## Pseudomonas aeruginosa Lipopolysaccharide biosynthetic protein LpxO1 (lpxO1)

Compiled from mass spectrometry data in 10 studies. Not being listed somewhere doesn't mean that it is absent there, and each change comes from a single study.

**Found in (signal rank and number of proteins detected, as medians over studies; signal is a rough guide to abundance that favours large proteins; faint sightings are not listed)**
cultured cells (Pseudomonas aeruginosa with Pseudomonas phage WCHPA-P1)	rank 1500 of 3400 (1 study)
cultured cells	rank 1800 of 3800 (7 studies, 1000 to 3100)
cultured cells (Pseudomonas aeruginosa with Pseudomonas phage phiKZ)	rank 1700 of 3000 (2 studies, 1400 to 1900)

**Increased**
Pseudomonas aeruginosa clinical isolate LESB58 grown in cation-adjusted Mueller-Hinton broth | carbenicillin (4 h) vs untreated 4 h control | 2-fold (n=4)
Pseudomonas aeruginosa UCBPP-PA14 cells in MOPS minimal medium | nutrient-replete growth vs 48 h nitrogen starvation | 1.9-fold (n=4)

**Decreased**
Pseudomonas aeruginosa cultured in LB medium to early stationary phase | oxaborole-resistant mutant 5 vs wild type | 3-fold (n=4)
Pseudomonas aeruginosa cultured in LB medium to early stationary phase | oxaborole-resistant mutant 10 vs wild type | 2.5-fold (n=4)
Pseudomonas aeruginosa cultured in LB medium to early stationary phase | oxaborole-resistant mutant 11 vs wild type | 1.9-fold (n=4)